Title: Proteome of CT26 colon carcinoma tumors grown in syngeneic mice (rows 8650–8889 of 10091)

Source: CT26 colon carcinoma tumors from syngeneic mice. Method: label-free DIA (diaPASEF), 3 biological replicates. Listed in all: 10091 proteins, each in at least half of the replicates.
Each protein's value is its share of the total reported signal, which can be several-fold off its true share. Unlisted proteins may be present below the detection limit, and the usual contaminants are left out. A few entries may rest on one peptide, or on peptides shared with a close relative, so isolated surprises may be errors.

Gene,Name,Abundance (ppm),Found in
Gstt1,Glutathione S-transferase theta-1,2,3/3
Neil1,Endonuclease 8-like 1,2,3/3
Cuedc1,CUE domain-containing protein 1,2,3/3
Pimreg,Protein PIMREG,2,3/3
Shroom4,Protein Shroom4,2,3/3
Tbc1d32,Protein broad-minded,2,3/3
Rc3h2,Roquin-2,2,3/3
Pja2,E3 ubiquitin-protein ligase Praja-2,2,3/3
Mapk11,Mitogen-activated protein kinase 11,2,3/3
Prx,Periaxin,2,3/3
Pcgf5,Polycomb group RING finger protein 5,2,3/3
Bahd1,Bromo adjacent homology domain-containing 1 protein,2,3/3
Zik1,Zinc finger protein interacting with ribonucleoprotein K,2,3/3
Tbc1d14,TBC1 domain family member 14,2,3/3
Tmprss11b,Transmembrane protease serine 11B-like protein,2,3/3
Dennd11,DENN domain-containing protein 11,2,3/3
Pla2g6,85/88 kDa calcium-independent phospholipase A2,2,3/3
C1qtnf5,Complement C1q tumor necrosis factor-related protein 5,2,3/3
Traf3,TNF receptor-associated factor 3,2,3/3
Mecom,Histone-lysine N-methyltransferase MECOM,2,3/3
Irs1,Insulin receptor substrate 1,2,3/3
Rhbdf2,Inactive rhomboid protein 2,2,3/3
Adcy6,Adenylate cyclase type 6,2,3/3
Neu3,Sialidase-3,2,3/3
Tmem62,Transmembrane protein 62,1.9,3/3
Zscan2,Zinc finger and SCAN domain-containing protein 2,1.9,3/3
Fmod,Fibromodulin,1.9,3/3
Ulk3,Serine/threonine-protein kinase ULK3,1.9,3/3
Dgkq,Diacylglycerol kinase theta,1.9,3/3
Arhgap39,Rho GTPase-activating protein 39,1.9,3/3
Slf2,SMC5-SMC6 complex localization factor protein 2,1.9,3/3
Acvr2a,Activin receptor type-2A,1.9,3/3
Zfp26,Zinc finger protein 26,1.9,3/3
Znf609,Zinc finger protein 609,1.9,3/3
Foxm1,Forkhead box protein M1,1.9,3/3
Lcmt2,tRNA wybutosine-synthesizing protein 4,1.9,3/3
Grap2,GRB2-related adaptor protein 2,1.9,3/3
Kcnj8,ATP-sensitive inward rectifier potassium channel 8,1.9,3/3
Fcho1,F-BAR domain only protein 1,1.9,3/3
Entpd2,Ectonucleoside triphosphate diphosphohydrolase 2,1.9,3/3
Topors,E3 ubiquitin-protein ligase Topors,1.9,3/3
Lpin2,Phosphatidate phosphatase LPIN2,1.9,3/3
Smim19,Small integral membrane protein 19,1.9,3/3
Resf1,Retroelement silencing factor 1,1.9,3/3
Mllt10,Protein AF-10,1.9,3/3
Iglc2,Ig lambda-2 chain C region,1.9,3/3
Lats1,Serine/threonine-protein kinase LATS1,1.9,3/3
Ccn1,CCN family member 1,1.9,3/3
Stra6,Receptor for retinol uptake STRA6,1.9,3/3
Rogdi,Protein rogdi homolog,1.9,3/3
Cldn12,Claudin-12,1.9,3/3
Zfp57,Zinc finger protein 57,1.9,3/3
Cnot6,CCR4-NOT transcription complex subunit 6,1.9,3/3
Map4k3,Mitogen-activated protein kinase kinase kinase kinase 3,1.9,3/3
Fbrs,Probable fibrosin-1,1.9,3/3
Cdpf1,Cysteine-rich DPF motif domain-containing protein 1,1.9,3/3
Senp8,Sentrin-specific protease 8,1.9,3/3
Zrsr2-ps1,U2 small nuclear ribonucleoprotein auxiliary factor 35 kDa subunit-related protein 2-like,1.9,3/3
Cd37,Leukocyte antigen CD37,1.9,3/3
Fam219b,Protein FAM219B,1.9,3/3
Myorg,Myogenesis-regulating glycosidase,1.9,3/3
Q9CR55,UPF0547 protein C16orf87 homolog,1.9,3/3
Kel,Kell blood group glycoprotein homolog,1.9,3/3
Nostrin,Nostrin,1.9,3/3
Mterf1b/Mterf1a,"Transcription termination factor 1b, mitochondrial",1.9,3/3
Hycc2,Hyccin 2,1.9,3/3
Irf1,Interferon regulatory factor 1,1.9,3/3
Zhx3,Zinc fingers and homeoboxes protein 3,1.9,3/3
Pex7,Peroxisomal targeting signal 2 receptor,1.9,3/3
Pip5k1b,Phosphatidylinositol 4-phosphate 5-kinase type-1 beta,1.9,3/3
Spata13,Spermatogenesis-associated protein 13,1.9,3/3
Esco1,N-acetyltransferase ESCO1,1.9,3/3
Tpk1,Thiamine pyrophosphokinase 1,1.9,3/3
Gstt2,Glutathione S-transferase theta-2,1.9,3/3
Snca,Alpha-synuclein,1.9,3/3
Dnal1,Dynein axonemal light chain 1,1.9,2/3
Llgl2,LLGL scribble cell polarity complex component 2,1.9,3/3
Rubcnl,Protein associated with UVRAG as autophagy enhancer,1.9,2/3
Dscaml1,Cell adhesion molecule DSCAML1,1.9,2/3
Klf16,Krueppel-like factor 16,1.9,3/3
Kmt5a,N-lysine methyltransferase KMT5A,1.8,3/3
Pcnp,PEST proteolytic signal-containing nuclear protein,1.8,3/3
Prkar1b,cAMP-dependent protein kinase type I-beta regulatory subunit,1.8,3/3
Ensa,Alpha-endosulfine,1.8,3/3
Siah1a,E3 ubiquitin-protein ligase SIAH1A,1.8,3/3
Ptpro,Receptor-type tyrosine-protein phosphatase O,1.8,3/3
Trim8,E3 ubiquitin-protein ligase TRIM8,1.8,3/3
Twist1,Twist-related protein 1,1.8,3/3
Pmp2,Myelin P2 protein,1.8,2/3
Snrnp48,U11/U12 small nuclear ribonucleoprotein 48 kDa protein,1.8,3/3
Fbh1,F-box DNA helicase 1,1.8,3/3
Tmem164,Transmembrane protein 164,1.8,3/3
Setd5,Histone-lysine N-methyltransferase SETD5,1.8,3/3
C1qtnf6,Complement C1q tumor necrosis factor-related protein 6,1.8,3/3
Padi2,Protein-arginine deiminase type-2,1.8,3/3
Mospd3,Motile sperm domain-containing protein 3,1.8,3/3
Poli,DNA polymerase iota,1.8,3/3
Pof1b,Protein POF1B,1.8,2/3
Msl1,Male-specific lethal 1 homolog,1.8,3/3
Il1r1,Interleukin-1 receptor type 1,1.8,3/3
Ccl6,C-C motif chemokine 6,1.8,3/3
Apc,Adenomatous polyposis coli protein,1.8,3/3
Taf1a,TATA box-binding protein-associated factor RNA polymerase I subunit A,1.8,3/3
Cript,Cysteine-rich PDZ-binding protein,1.8,3/3
Atrnl1,Attractin-like protein 1,1.8,3/3
P2rx6,P2X purinoceptor 6,1.8,3/3
Mink1,Misshapen-like kinase 1,1.8,3/3
Chdh,"Choline dehydrogenase, mitochondrial",1.8,3/3
Cenpw,Centromere protein W,1.8,3/3
Aasdh,Beta-alanine-activating enzyme,1.8,3/3
Dph3,Diphthamide biosynthesis protein 3,1.8,3/3
Sppl2b,Signal peptide peptidase-like 2B,1.8,3/3
Derpc,Decreased expression in renal and prostate cancer protein,1.8,3/3
Gstcd,Glutathione S-transferase C-terminal domain-containing protein,1.8,3/3
Cd3e,T-cell surface glycoprotein CD3 epsilon chain,1.8,3/3
Rtn2,Reticulon-2,1.8,3/3
Znf532,Zinc finger protein 532,1.8,3/3
Pfkfb1,"6-phosphofructo-2-kinase/fructose-2,6-bisphosphatase 1",1.8,2/3
Jmjd7,Bifunctional peptidase and (3S)-lysyl hydroxylase Jmjd7,1.8,3/3
Cdca7,Cell division cycle-associated protein 7,1.8,3/3
Mib2,E3 ubiquitin-protein ligase MIB2,1.8,3/3
Dna2,DNA replication ATP-dependent helicase/nuclease DNA2,1.8,3/3
Lrp8,Low-density lipoprotein receptor-related protein 8,1.8,3/3
Bicral,BRD4-interacting chromatin-remodeling complex-associated protein-like,1.8,3/3
Pdgfra,Platelet-derived growth factor receptor alpha,1.8,3/3
Cep68,Centrosomal protein of 68 kDa,1.8,3/3
Ift80,Intraflagellar transport protein 80 homolog,1.8,3/3
Dhx40,Probable ATP-dependent RNA helicase DHX40,1.8,3/3
Disp1,Protein dispatched homolog 1,1.8,3/3
Foxc1,Forkhead box protein C1,1.8,3/3
Gli3,Transcriptional activator GLI3,1.8,3/3
Zfyve21,Zinc finger FYVE domain-containing protein 21,1.8,3/3
Mmp19,Matrix metalloproteinase-19,1.8,3/3
Traf4,TNF receptor-associated factor 4,1.8,3/3
Sdk1,Protein sidekick-1,1.8,2/3
Bbs5,BBSome complex member BBS5,1.8,3/3
Mxra8,Matrix remodeling-associated protein 8,1.8,3/3
Map3k11,Mitogen-activated protein kinase kinase kinase 11,1.8,3/3
Smpdl3a,Cyclic GMP-AMP phosphodiesterase SMPDL3A,1.8,3/3
Gtpbp10,GTP-binding protein 10,1.8,3/3
Jcad,Junctional cadherin 5-associated protein,1.8,3/3
Fancg,Fanconi anemia group G protein homolog,1.8,3/3
Recql5,ATP-dependent DNA helicase Q5,1.8,3/3
Znf608,Zinc finger protein 608,1.8,3/3
Ryr3,Ryanodine receptor 3,1.8,3/3
Prelid3b,PRELI domain containing protein 3B,1.8,3/3
Lnx2,Ligand of Numb protein X 2,1.8,3/3
Crispld2,Cysteine-rich secretory protein LCCL domain-containing 2,1.8,3/3
Gen1,Flap endonuclease GEN homolog 1,1.8,3/3
Ggh,Gamma-glutamyl hydrolase,1.8,3/3
P01636,Ig kappa chain V-V region MOPC 149,1.8,3/3
Mapt,Microtubule-associated protein tau,1.8,3/3
Tmem267,Transmembrane protein 267,1.8,3/3
Il3ra,Interleukin-3 receptor subunit alpha,1.8,3/3
Appbp2,Amyloid protein-binding protein 2,1.7,3/3
Slc35f5,Solute carrier family 35 member F5,1.7,3/3
Insig1,Insulin-induced gene 1 protein,1.7,3/3
Yaf2,YY1-associated factor 2,1.7,3/3
F7,Coagulation factor VII,1.7,3/3
Nkapl,NKAP-like protein,1.7,2/3
Rassf8,Ras association domain-containing protein 8,1.7,3/3
Phc1,Polyhomeotic-like protein 1,1.7,3/3
Rad9a,Cell cycle checkpoint control protein RAD9A,1.7,3/3
Gng7,Guanine nucleotide-binding protein G(I)/G(S)/G(O) subunit gamma-7,1.7,3/3
Usp22,Ubiquitin carboxyl-terminal hydrolase 22,1.7,3/3
Cdyl,Chromodomain Y-like protein,1.7,3/3
Tle4,Transducin-like enhancer protein 4,1.7,3/3
Crlf1,Cytokine receptor-like factor 1,1.7,2/3
Lrp5,Low-density lipoprotein receptor-related protein 5,1.7,3/3
Tdg,G/T mismatch-specific thymine DNA glycosylase,1.7,3/3
Dram1,DNA damage-regulated autophagy modulator protein 1,1.7,2/3
Sema4g,Semaphorin-4G,1.7,2/3
Ap3b2,AP-3 complex subunit beta-2,1.7,2/3
Dusp10,Dual specificity protein phosphatase 10,1.7,3/3
Cct6b,T-complex protein 1 subunit zeta-2,1.7,3/3
Mapda,N6-Methyl-AMP deaminase,1.7,3/3
Zscan21,Zinc finger and SCAN domain-containing protein 21,1.7,3/3
Gas2l3,GAS2-like protein 3,1.7,3/3
Pde8a,"High affinity cAMP-specific and IBMX-insensitive 3',5'-cyclic phosphodiesterase 8A",1.7,3/3
Miga1,Mitoguardin 1,1.7,3/3
Mindy4,Probable ubiquitin carboxyl-terminal hydrolase MINDY-4,1.7,2/3
Csrp3,Cysteine and glycine-rich protein 3,1.7,2/3
Pias3,E3 SUMO-protein ligase PIAS3,1.7,3/3
Fbxo33,F-box only protein 33,1.7,3/3
Rnf135,E3 ubiquitin-protein ligase RNF135,1.7,3/3
Rab19,Ras-related protein Rab-19,1.7,3/3
Tulp4,Tubby-related protein 4,1.7,3/3
Q8BGC1,UPF0489 protein C5orf22 homolog,1.7,3/3
Dusp28,Dual specificity phosphatase 28,1.7,3/3
Chsy3,Chondroitin sulfate synthase 3,1.7,3/3
Lins1,Protein Lines homolog 1,1.7,3/3
Q8K207,Uncharacterized protein C1orf21 homolog,1.7,3/3
Svbp,Small vasohibin-binding protein,1.7,3/3
Etv3,ETS translocation variant 3,1.7,3/3
Rnf146,E3 ubiquitin-protein ligase RNF146,1.7,3/3
Cd99l2,CD99 antigen-like protein 2,1.7,3/3
Ncoa1,Nuclear receptor coactivator 1,1.7,3/3
Narf,Nuclear prelamin A recognition factor,1.7,3/3
Rgma,Repulsive guidance molecule A,1.7,3/3
Irf7,Interferon regulatory factor 7,1.7,3/3
Raet1a,Retinoic acid early-inducible protein 1-alpha,1.7,3/3
Tlr5,Toll-like receptor 5,1.7,3/3
Zfp41,Zinc finger protein 41,1.7,3/3
Znf467,Zinc finger protein 467,1.7,3/3
D8Ertd738e,Leydig cell tumor 10 kDa protein homolog,1.7,3/3
Tspan15,Tetraspanin-15,1.7,3/3
Dhcr24,Delta(24)-sterol reductase,1.7,3/3
Zfp90,Zinc finger protein 90,1.7,3/3
Axin1,Axin-1,1.7,3/3
Castor2,Cytosolic arginine sensor for mTORC1 subunit 2,1.7,3/3
Snn,Stannin,1.7,3/3
P2rx1,P2X purinoceptor 1,1.7,3/3
Ms4a6d,Membrane-spanning 4-domains subfamily A member 6D,1.7,3/3
Dkk2,Dickkopf-related protein 2,1.7,3/3
Lpar2,Lysophosphatidic acid receptor 2,1.7,3/3
Osr1,Protein odd-skipped-related 1,1.7,3/3
Inpp5e,Phosphatidylinositol polyphosphate 5-phosphatase type IV,1.7,3/3
Osmr,Oncostatin-M-specific receptor subunit beta,1.7,3/3
Mcpt2,Mast cell protease 2,1.7,3/3
Podxl,Podocalyxin,1.7,3/3
Dnaaf2,Protein kintoun,1.6,3/3
Mef2c,Myocyte-specific enhancer factor 2C,1.6,2/3
Cep97,Centrosomal protein of 97 kDa,1.6,3/3
Q922M7,Ashwin,1.6,3/3
Znf524,Zinc finger protein 524,1.6,3/3
Ube2e2,Ubiquitin-conjugating enzyme E2 E2,1.6,3/3
Klhl18,Kelch-like protein 18,1.6,3/3
Klhl24,Kelch-like protein 24,1.6,3/3
Tspan5,Tetraspanin-5,1.6,3/3
Ndor1,NADPH-dependent diflavin oxidoreductase 1,1.6,3/3
Sh2b3,SH2B adapter protein 3,1.6,3/3
rp9,Retinitis pigmentosa 9 protein homolog,1.6,3/3
Znf583,Zinc finger protein 583,1.6,3/3
Tmub2,Transmembrane and ubiquitin-like domain-containing protein 2,1.6,3/3
Rnf6,E3 ubiquitin-protein ligase RNF6,1.6,3/3
Prkch,Protein kinase C eta type,1.6,3/3
Zfp62,Zinc finger protein 62,1.6,3/3
Dennd1c,DENN domain-containing protein 1C,1.6,3/3
Mybl2,Myb-related protein B,1.6,3/3
Q9CWU4,UPF0690 protein C1orf52 homolog,1.6,3/3